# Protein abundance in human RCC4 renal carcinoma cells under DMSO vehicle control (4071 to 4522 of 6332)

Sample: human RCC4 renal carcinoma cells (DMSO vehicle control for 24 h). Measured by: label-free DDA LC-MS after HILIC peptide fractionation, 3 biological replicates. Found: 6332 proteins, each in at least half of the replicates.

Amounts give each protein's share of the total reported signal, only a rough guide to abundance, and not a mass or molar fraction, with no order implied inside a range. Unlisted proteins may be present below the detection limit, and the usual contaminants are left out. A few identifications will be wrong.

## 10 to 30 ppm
ABCC4 (ATP-binding cassette sub-family C member 4); ABLIM1 (Actin-binding LIM protein 1); ACSF3 (Malonate--CoA ligase ACSF3, mitochondrial); ADARB1 (Double-stranded RNA-specific editase 1); ADO (2-aminoethanethiol dioxygenase); AJUBA (LIM domain-containing protein ajuba); AK5 (Adenylate kinase isoenzyme 5); AKAP10 (A-kinase anchor protein 10, mitochondrial); ANAPC4 (Anaphase-promoting complex subunit 4); ANKRD27 (Ankyrin repeat domain-containing protein 27); ANKS1A (Ankyrin repeat and SAM domain-containing protein 1A); AP1G2 (AP-1 complex subunit gamma-like 2); AP1S2 (AP-1 complex subunit sigma-2); AP3M2 (AP-3 complex subunit mu-2); AP5S1 (AP-5 complex subunit sigma-1); AP5Z1 (AP-5 complex subunit zeta-1); APIP (Methylthioribulose-1-phosphate dehydratase); APOBEC3G (DNA dC->dU-editing enzyme APOBEC-3G).
ARHGAP12 (Rho GTPase-activating protein 12); ARHGEF28 (Rho guanine nucleotide exchange factor 28); ARHGEF40 (Rho guanine nucleotide exchange factor 40); ARID4B (AT-rich interactive domain-containing protein 4B); ARIH1 (E3 ubiquitin-protein ligase ARIH1); ARMC9 (LisH domain-containing protein ARMC9); ATG7 (Ubiquitin-like modifier-activating enzyme ATG7); ATL2 (Atlastin-2); ATP6AP2 (Renin receptor); B3GAT3 (Galactosylgalactosylxylosylprotein 3-beta-glucuronosyltransferase 3); BCL10 (B-cell lymphoma/leukemia 10); BET1L (BET1-like protein); BICD2 (Protein bicaudal D homolog 2); BLOC1S5 (Biogenesis of lysosome-related organelles complex 1 subunit 5); BOD1L1 (Biorientation of chromosomes in cell division protein 1-like 1); BORCS6 (BLOC-1-related complex subunit 6); BPNT2 (Golgi-resident adenosine 3',5'-bisphosphate 3'-phosphatase); BRAT1 (Integrator complex assembly factor BRAT1).
BRCC3 (Lys-63-specific deubiquitinase BRCC36); BUB1B (Mitotic checkpoint serine/threonine-protein kinase BUB1 beta); C5orf22 (UPF0489 protein C5orf22); CACUL1 (CDK2-associated and cullin domain-containing protein 1); CASC3 (Protein CASC3); CBFB (Core-binding factor subunit beta); CBL (E3 ubiquitin-protein ligase CBL); CBLL1 (E3 ubiquitin-protein ligase Hakai); CCDC134 (Coiled-coil domain-containing protein 134); CCDC25 (Coiled-coil domain-containing protein 25); CCDC43 (Coiled-coil domain-containing protein 43); CCDC91 (Coiled-coil domain-containing protein 91); CCS (Copper chaperone for superoxide dismutase); CCZ1/CCZ1B (Vacuolar fusion protein CCZ1 homolog); CD276 (CD276 antigen); CD320 (CD320 antigen); CDAN1 (Codanin-1); CDC37L1 (Hsp90 co-chaperone Cdc37-like 1).
CDC42EP1 (Cdc42 effector protein 1); CDH6 (Cadherin-6); CDK19 (Cyclin-dependent kinase 19); CDK4 (Cyclin-dependent kinase 4); CDK7 (Cyclin-dependent kinase 7); CDKN2AIPNL (CDKN2AIP N-terminal-like protein); CDR2 (Cerebellar degeneration-related protein 2); CDR2L (Cerebellar degeneration-related protein 2-like); CEMIP2 (Cell surface hyaluronidase CEMIP2); CEP170B (Centrosomal protein of 170 kDa protein B); CEP43 (Centrosomal protein 43); CEP78 (Centrosomal protein of 78 kDa); CERCAM (Inactive glycosyltransferase 25 family member 3); CERT1 (Ceramide transfer protein); CFAP298 (Cilia- and flagella-associated protein 298); CHAMP1 (Chromosome alignment-maintaining phosphoprotein 1); CHD3 (Chromodomain-helicase-DNA-binding protein 3); CHTF18 (Chromosome transmission fidelity protein 18 homolog).
CHTF8 (Chromosome transmission fidelity protein 8 homolog); CIP2A (Protein CIP2A); CLCN7 (H(+)/Cl(-) exchange transporter 7); CLDN4/CLDN9/CLDN6/… (Claudin-4); CNOT3 (CCR4-NOT transcription complex subunit 3); CNOT4 (CCR4-NOT transcription complex subunit 4); COG2 (Conserved oligomeric Golgi complex subunit 2); COG5 (Conserved oligomeric Golgi complex subunit 5); COG6 (Conserved oligomeric Golgi complex subunit 6); COMMD5 (COMM domain-containing protein 5); COMMD6 (COMM domain-containing protein 6); COQ6 (Ubiquinone biosynthesis monooxygenase COQ6, mitochondrial); CSNK1E (Casein kinase I isoform epsilon); CTCF (Transcriptional repressor CTCF); CTDP1 (RNA polymerase II subunit A C-terminal domain phosphatase); CTIF (CBP80/20-dependent translation initiation factor); CTPS2 (CTP synthase 2); CWC25 (Pre-mRNA-splicing factor CWC25 homolog).
CWF19L1 (CWF19-like protein 1); CXorf38 (Uncharacterized protein CXorf38); CXXC5 (CXXC-type zinc finger protein 5); DAPK1 (Death-associated protein kinase 1); DAXX (Death domain-associated protein 6); DCAF6 (DDB1- and CUL4-associated factor 6); DCAF7 (DDB1- and CUL4-associated factor 7); DCAF8 (DDB1- and CUL4-associated factor 8); DCTN6 (Dynactin subunit 6); DCUN1D1 (DCN1-like protein 1); DCUN1D5 (DCN1-like protein 5); DCXR (L-xylulose reductase); DDX55 (ATP-dependent RNA helicase DDX55); DECR2 (Peroxisomal 2,4-dienoyl-CoA reductase [(3E)-enoyl-CoA-producing]); DENND10/DENND10P1 (DENN domain-containing protein 10); DENND1A (DENN domain-containing protein 1A); DGKH (Diacylglycerol kinase eta); DHPS (Deoxyhypusine synthase).
DHX37 (Probable ATP-dependent RNA helicase DHX37); DNAAF5 (Dynein axonemal assembly factor 5); DNAJC2 (DnaJ homolog subfamily C member 2); DPH2 (2-(3-amino-3-carboxypropyl)histidine synthase subunit 2); DPY19L3 (Protein C-mannosyl-transferase DPY19L3); DTWD2 (tRNA-uridine aminocarboxypropyltransferase 2); DUS3L (tRNA-dihydrouridine(47) synthase [NAD(P)(+)]-like); DVL3 (Segment polarity protein dishevelled homolog DVL-3); ECM1 (Extracellular matrix protein 1); EEFSEC (Selenocysteine-specific elongation factor); EIF4G3 (Eukaryotic translation initiation factor 4 gamma 3); EIPR1 (EARP and GARP complex-interacting protein 1); EMC6 (ER membrane protein complex subunit 6); ENDOG (Endonuclease G, mitochondrial); ENPP1 (Ectonucleotide pyrophosphatase/phosphodiesterase family member 1); EPB41 (Protein 4.1); EPB41L5 (Band 4.1-like protein 5); EPCAM (Epithelial cell adhesion molecule).
EPDR1 (Mammalian ependymin-related protein 1); ERBB2 (Receptor tyrosine-protein kinase erbB-2); ERCC2 (General transcription and DNA repair factor IIH helicase subunit XPD); ERMP1 (Endoplasmic reticulum metallopeptidase 1); EXOSC7 (Exosome complex component RRP42); EXT2 (Exostosin-2); FARP2 (FERM, ARHGEF and pleckstrin domain-containing protein 2); FASTKD2 (FAST kinase domain-containing protein 2, mitochondrial); FAT1 (Protocadherin Fat 1); FBXL18 (F-box/LRR-repeat protein 18); FBXO38 (F-box only protein 38); FLVCR1 (Choline/ethanolamine transporter FLVCR1); FTSJ1 (tRNA (cytidine(32)/guanosine(34)-2'-O)-methyltransferase); FUCA2 (Plasma alpha-L-fucosidase); FXN (Frataxin, mitochondrial); FYCO1 (FYVE and coiled-coil domain-containing protein 1); G6PC3 (Glucose-6-phosphatase 3); GAA (Lysosomal alpha-glucosidase).
GADD45GIP1 (Large ribosomal subunit protein mL64); GALNT10 (Polypeptide N-acetylgalactosaminyltransferase 10); GATC (Glutamyl-tRNA(Gln) amidotransferase subunit C, mitochondrial); GCC2 (GRIP and coiled-coil domain-containing protein 2); GCLC (Glutamate--cysteine ligase catalytic subunit); GEMIN6 (Gem-associated protein 6); GGA2 (ADP-ribosylation factor-binding protein GGA2); GHITM (Growth hormone-inducible transmembrane protein); GINS4 (DNA replication complex GINS protein SLD5); GJC1 (Gap junction gamma-1 protein); GOLGA1 (Golgin subfamily A member 1); GPATCH8 (G patch domain-containing protein 8); GPR108 (Protein GPR108); GPR89B/GPR89A (Golgi pH regulator B); GPRC5B (G-protein coupled receptor family C group 5 member B); GSDMD (Gasdermin-D); GSTCD (Glutathione S-transferase C-terminal domain-containing protein); GTF2E2 (Transcription initiation factor IIE subunit beta).
GTF3C2 (General transcription factor 3C polypeptide 2); GTF3C3 (General transcription factor 3C polypeptide 3); GTPBP1 (GTP-binding protein 1); GXYLT1 (Glucoside xylosyltransferase 1); GYPC (Glycophorin-C); HAUS4 (HAUS augmin-like complex subunit 4); HDHD2 (Haloacid dehalogenase-like hydrolase domain-containing protein 2); HIF1AN (Hypoxia-inducible factor 1-alpha inhibitor); HIVEP2 (Transcription factor HIVEP2); HNMT (Histamine N-methyltransferase); HOOK1 (Protein Hook homolog 1); HPS6 (BLOC-2 complex member HPS6); HSPB8 (Heat shock protein beta-8); ICE1 (Little elongation complex subunit 1); IFT172 (Intraflagellar transport protein 172 homolog); IFT22 (Intraflagellar transport protein 22 homolog); IFT27 (Intraflagellar transport protein 27 homolog); INCENP (Inner centromere protein).
INPP1 (Inositol polyphosphate 1-phosphatase); INPPL1 (Phosphatidylinositol 3,4,5-trisphosphate 5-phosphatase 2); INTS13 (Integrator complex subunit 13); IPO11 (Importin-11); IPO13 (Importin-13); ISCA2 (Iron-sulfur cluster assembly 2 homolog, mitochondrial); ITFG2 (KICSTOR complex protein ITFG2); ITGA2 (Integrin alpha-2); IWS1 (Protein IWS1 homolog); KCTD10 (BTB/POZ domain-containing adapter for CUL3-mediated RhoA degradation protein 3); KDM1B (Lysine-specific histone demethylase 2); KIAA1143 (Uncharacterized protein KIAA1143); KIF11 (Kinesin-like protein KIF11); KIF15 (Kinesin-like protein KIF15); KNTC1 (Kinetochore-associated protein 1); KRAS (GTPase KRas); KTI12 (Protein KTI12 homolog); KYAT3 (Kynurenine--oxoglutarate transaminase 3).
LARS2 (Leucine--tRNA ligase, mitochondrial); LENG8 (Leukocyte receptor cluster member 8); LIMK2 (LIM domain kinase 2); LPIN3 (Phosphatidate phosphatase LPIN3); LSR (Lipolysis-stimulated lipoprotein receptor); MAN2B1 (Lysosomal alpha-mannosidase); MAP2K4 (Dual specificity mitogen-activated protein kinase kinase 4); MAP4K5 (Mitogen-activated protein kinase kinase kinase kinase 5); MAP7D3 (MAP7 domain-containing protein 3); MAPKAPK3 (MAP kinase-activated protein kinase 3); MARK3 (MAP/microtubule affinity-regulating kinase 3); MBOAT2 (Membrane-bound glycerophospholipid O-acyltransferase 2); MDN1 (Midasin); MED11 (Mediator of RNA polymerase II transcription subunit 11); MED23 (Mediator of RNA polymerase II transcription subunit 23); METTL1 (tRNA (guanine-N(7)-)-methyltransferase); METTL14 (N(6)-adenosine-methyltransferase non-catalytic subunit METTL14); METTL2B (tRNA N(3)-cytidine methyltransferase METTL2B).
MGAT4B (Alpha-1,3-mannosyl-glycoprotein 4-beta-N-acetylglucosaminyltransferase B); MID1 (E3 ubiquitin-protein ligase Midline-1); MINPP1 (Multiple inositol polyphosphate phosphatase 1); MITF (Microphthalmia-associated transcription factor); MLH1 (DNA mismatch repair protein Mlh1); MMACHC (Cyanocobalamin reductase / alkylcobalamin dealkylase); MPI (Mannose-6-phosphate isomerase); MRM3 (rRNA methyltransferase 3, mitochondrial); MRPL27 (Large ribosomal subunit protein bL27m); MRPL30 (Large ribosomal subunit protein uL30m); MRPL53 (Large ribosomal subunit protein mL53); MRPL55 (Large ribosomal subunit protein mL55); MRPS18A (Large ribosomal subunit protein mL66); MRTFA (Myocardin-related transcription factor A); MSTO1 (Protein misato homolog 1); MTA1 (Metastasis-associated protein MTA1); MTMR9 (Myotubularin-related protein 9); MYCBP2 (E3 ubiquitin-protein ligase MYCBP2).
MYEF2 (Myelin expression factor 2); MYRF (Myelin regulatory factor); NAA30 (N-alpha-acetyltransferase 30); NADK2 (NAD kinase 2, mitochondrial); NBAS (NBAS subunit of NRZ tethering complex); NCK1 (SH2/SH3 adapter protein NCK1); NDFIP2 (NEDD4 family-interacting protein 2); NDUFB9 (NADH dehydrogenase [ubiquinone] 1 beta subcomplex subunit 9); NDUFS5 (NADH dehydrogenase [ubiquinone] iron-sulfur protein 5); NECTIN3 (Nectin-3); NEDD4L (E3 ubiquitin-protein ligase NEDD4-like); NELFCD (Negative elongation factor C/D); NGLY1 (Peptide-N(4)-(N-acetyl-beta-glucosaminyl)asparagine amidase); NHSL1 (NHS-like protein 1); NKAP (NF-kappa-B-activating protein); NME3 (Nucleoside diphosphate kinase 3); NMT2 (Glycylpeptide N-tetradecanoyltransferase 2); NOM1 (Nucleolar MIF4G domain-containing protein 1).
NRBF2 (Nuclear receptor-binding factor 2); NSUN4 (5-cytosine rRNA methyltransferase NSUN4); NT5C3A (Cytosolic 5'-nucleotidase 3A); NT5C3B (7-methylguanosine phosphate-specific 5'-nucleotidase); NUB1 (NEDD8 ultimate buster 1); NUDT11/NUDT10 (Diphosphoinositol polyphosphate phosphohydrolase 3-beta); NUDT9 (ADP-ribose pyrophosphatase, mitochondrial); NUMB (Protein numb homolog); OBSL1 (Obscurin-like protein 1); ODR4 (Protein odr-4 homolog); OGFOD1 (Prolyl 3-hydroxylase OGFOD1); ORC2 (Origin recognition complex subunit 2); ORMDL1 (ORM1-like protein 1); OS9 (Protein OS-9); OVCA2 (Esterase OVCA2); OXCT1 (Succinyl-CoA:3-ketoacid coenzyme A transferase 1, mitochondrial); OXR1 (Oxidation resistance protein 1); P2RX4 (P2X purinoceptor 4).
PAG1 (Phosphoprotein associated with glycosphingolipid-enriched microdomains 1); PAK1 (Serine/threonine-protein kinase PAK 1); PAM16 (Mitochondrial import inner membrane translocase subunit TIM16); PAPOLA (Poly(A) polymerase alpha); PATJ (InaD-like protein); PBXIP1 (Pre-B-cell leukemia transcription factor-interacting protein 1); PC (Pyruvate carboxylase, mitochondrial); PCLAF (PCNA-associated factor); PCM1 (Pericentriolar material 1 protein); PDK3 ([Pyruvate dehydrogenase (acetyl-transferring)] kinase isozyme 3, mitochondrial); PDLIM2 (PDZ and LIM domain protein 2); PDPK1/PDPK2P (3-phosphoinositide-dependent protein kinase 1); PDZK1IP1 (PDZK1-interacting protein 1); PEX16 (Peroxisomal membrane protein PEX16); PFKFB4 (6-phosphofructo-2-kinase/fructose-2,6-bisphosphatase 4); PHACTR4 (Phosphatase and actin regulator 4); PHKA1 (Phosphorylase b kinase regulatory subunit alpha, skeletal muscle isoform); PIGG (GPI ethanolamine phosphate transferase 2, catalytic subunit).
PIP5K1A (Phosphatidylinositol 4-phosphate 5-kinase type-1 alpha); PITHD1 (PITH domain-containing protein 1); PLCB3 (1-phosphatidylinositol 4,5-bisphosphate phosphodiesterase beta-3); PLEKHG4 (Puratrophin-1); PLGRKT (Plasminogen receptor (KT)); POLD3 (DNA polymerase delta subunit 3); POLR1B (DNA-directed RNA polymerase I subunit RPA2); POLR2L (DNA-directed RNA polymerases I, II, and III subunit RPABC5); POP5 (Ribonuclease P/MRP protein subunit POP5); PPP1R11 (E3 ubiquitin-protein ligase PPP1R11); PPP1R21 (Protein phosphatase 1 regulatory subunit 21); PPP2R1B (Serine/threonine-protein phosphatase 2A 65 kDa regulatory subunit A beta isoform); PPP2R2D (Serine/threonine-protein phosphatase 2A 55 kDa regulatory subunit B delta isoform); PPP2R3A (Serine/threonine-protein phosphatase 2A regulatory subunit B'' subunit alpha); PPWD1 (Peptidylprolyl isomerase domain and WD repeat-containing protein 1); PRMT3 (Protein arginine N-methyltransferase 3); PSMB10 (Proteasome subunit beta type-10); PSME3IP1 (PSME3-interacting protein).
PSME4 (Proteasome activator complex subunit 4); PTK7 (Inactive tyrosine-protein kinase 7); PTP4A2 (Protein tyrosine phosphatase type IVA 2); PTPRA (Receptor-type tyrosine-protein phosphatase alpha); PUM1 (Pumilio homolog 1); PXDN (Peroxidasin homolog); QSOX2 (Sulfhydryl oxidase 2); RAB22A (Ras-related protein Rab-22A); RAB3B (Ras-related protein Rab-3B); RAB42 (Ras-related protein Rab-42); RABAC1 (Prenylated Rab acceptor protein 1); RABEPK (Rab9 effector protein with kelch motifs); RABGAP1 (Rab GTPase-activating protein 1); RAPGEF3 (Rap guanine nucleotide exchange factor 3); RASSF2 (Ras association domain-containing protein 2); RBM26 (RNA-binding protein 26); RBM33 (RNA-binding protein 33); RBM42 (RNA-binding protein 42).
RBMS1 (RNA-binding motif, single-stranded-interacting protein 1); REPIN1 (DNA-binding protein REPIN1); REXO4 (RNA exonuclease 4); RHBDF2 (Inactive rhomboid protein 2); RICTOR (Rapamycin-insensitive companion of mTOR); RMC1 (Regulator of MON1-CCZ1 complex); RMI2 (RecQ-mediated genome instability protein 2); RNF14 (E3 ubiquitin-protein ligase RNF14); RNF2 (E3 ubiquitin-protein ligase RING2); RNF5 (E3 ubiquitin-protein ligase RNF5); ROR1 (Inactive tyrosine-protein kinase transmembrane receptor ROR1); RPS6KB1 (Ribosomal protein S6 kinase beta-1); RREB1 (Ras-responsive element-binding protein 1); RSPRY1 (RING finger and SPRY domain-containing protein 1); RTL8A (Retrotransposon Gag-like protein 8A); RTN4IP1 (NAD(P)H oxidoreductase RTN4IP1, mitochondrial); RXRB (Retinoic acid receptor RXR-beta); SAMD4B (Protein Smaug homolog 2).
SAP130 (Histone deacetylase complex subunit SAP130); SCFD2 (Sec1 family domain-containing protein 2); SCRN2 (Secernin-2); SCRN3 (Secernin-3); SCYL1 (N-terminal kinase-like protein); SDSL (Serine dehydratase-like); SEL1L (Protein sel-1 homolog 1); SERPINB8 (Serpin B8); SFSWAP (Splicing factor, suppressor of white-apricot homolog); SHC1 (SHC-transforming protein 1); SHKBP1 (SH3KBP1-binding protein 1); SLC12A9 (Solute carrier family 12 member 9); SLC20A2 (Sodium-dependent phosphate transporter 2); SLC30A6 (Zinc transporter 6); SLC30A7 (Zinc transporter 7); SLC33A1 (Acetyl-coenzyme A transporter 1); SLC35A2 (UDP-galactose translocator); SLC44A1 (Choline transporter-like protein 1).
SMARCA1 (SWI/SNF-related matrix-associated actin-dependent regulator of chromatin subfamily A member 1); SMARCA2 (SWI/SNF-related matrix-associated actin-dependent regulator of chromatin subfamily A member 2); SMG6 (Telomerase-binding protein EST1A); SNRNP27 (U4/U6.U5 small nuclear ribonucleoprotein 27 kDa protein); SPAST (Spastin); SPATA33 (Spermatogenesis-associated protein 33); SPG21 (Maspardin); SREK1 (Splicing regulatory glutamine/lysine-rich protein 1); SRSF4 (Serine/arginine-rich splicing factor 4); STEEP1 (STING ER exit protein); STK17A (Serine/threonine-protein kinase 17A); STX6 (Syntaxin-6); SYNJ2 (Synaptojanin-2); TAB1 (TGF-beta-activated kinase 1 and MAP3K7-binding protein 1); TAF2 (Transcription initiation factor TFIID subunit 2); TAOK1 (Serine/threonine-protein kinase TAO1); TAOK3 (Serine/threonine-protein kinase TAO3); TBC1D22A (TBC1 domain family member 22A).
TBC1D22B (TBC1 domain family member 22B); TBC1D2B (TBC1 domain family member 2B); TBC1D4 (TBC1 domain family member 4); TBC1D8B (TBC1 domain family member 8B); TBCC (Tubulin-specific chaperone C); TBCK (TBC domain-containing protein kinase-like protein); TCIRG1 (V-type proton ATPase 116 kDa subunit a 3); TDP1 (Tyrosyl-DNA phosphodiesterase 1); TERF2 (Telomeric repeat-binding factor 2); TGFB1 (Transforming growth factor beta-1 proprotein); THEM6 (Protein THEM6); THG1L (Probable tRNA(His) guanylyltransferase); TIMM17B (Mitochondrial import inner membrane translocase subunit Tim17-B); TLCD4 (TLC domain-containing protein 4); TLE1 (Transducin-like enhancer protein 1); TM9SF1 (Transmembrane 9 superfamily member 1); TMBIM6 (Bax inhibitor 1); TMED1 (Transmembrane emp24 domain-containing protein 1).
TMTC3 (Protein O-mannosyl-transferase TMTC3); TOE1 (Target of EGR1 protein 1); TONSL (Tonsoku-like protein); TOX4 (TOX high mobility group box family member 4); TRAPPC2L (Trafficking protein particle complex subunit 2-like protein); TRIM24 (Transcription intermediary factor 1-alpha); TRMT2A (tRNA (uracil-5-)-methyltransferase homolog A); TRPM4 (Transient receptor potential cation channel subfamily M member 4); TSPAN3 (Tetraspanin-3); TSSC4 (U5 small nuclear ribonucleoprotein TSSC4); TSTD1 (Thiosulfate:glutathione sulfurtransferase); TTC5 (Tetratricopeptide repeat protein 5); TTF2 (Transcription termination factor 2); TXNDC15 (Thioredoxin domain-containing protein 15); TXNIP (Thioredoxin-interacting protein); TXNL4A (Thioredoxin-like protein 4A); UACA (Uveal autoantigen with coiled-coil domains and ankyrin repeats); UBASH3B (Ubiquitin-associated and SH3 domain-containing protein B).
UBE4A (Ubiquitin conjugation factor E4 A); UBE4B (Ubiquitin conjugation factor E4 B); UBR7 (Putative E3 ubiquitin-protein ligase UBR7); UBXN6 (UBX domain-containing protein 6); UCKL1 (Uridine-cytidine kinase-like 1); UNC119B (Protein unc-119 homolog B); UQCRH (Cytochrome b-c1 complex subunit 6, mitochondrial); USP32 (Ubiquitin carboxyl-terminal hydrolase 32); USP8 (Ubiquitin carboxyl-terminal hydrolase 8); VAMP2 (Vesicle-associated membrane protein 2); VCPIP1 (Deubiquitinating protein VCPIP1); VMA12 (Vacuolar ATPase assembly protein VMA12); VMA22 (Vacuolar ATPase assembly protein VMA22); VPS16 (Vacuolar protein sorting-associated protein 16 homolog); VPS33B (Vacuolar protein sorting-associated protein 33B); VPS37A (Vacuolar protein sorting-associated protein 37A); VPS37B (Vacuolar protein sorting-associated protein 37B); VTI1A (Vesicle transport through interaction with t-SNAREs homolog 1A).
WARS2 (Tryptophan--tRNA ligase, mitochondrial); WDR11 (WD repeat-containing protein 11); WDR24 (GATOR2 complex protein WDR24); WDR54 (WD repeat-containing protein 54); WDR7 (WD repeat-containing protein 7); WDR70 (WD repeat-containing protein 70); WDR81 (WD repeat-containing protein 81); WIPI2 (WD repeat domain phosphoinositide-interacting protein 2); XIAP (E3 ubiquitin-protein ligase XIAP); XPO4 (Exportin-4); YIPF6 (Protein YIPF6); YJU2 (Splicing factor YJU2); YTHDC1 (YTH domain-containing protein 1); ZC3H7A (Zinc finger CCCH domain-containing protein 7A); ZFPL1 (Zinc finger protein-like 1); ZFYVE19 (Abscission/NoCut checkpoint regulator); ZMYM4 (Zinc finger MYM-type protein 4); ZNF217 (Zinc finger protein 217).
ZNF787 (Zinc finger protein 787); ZYG11B (Protein zyg-11 homolog B).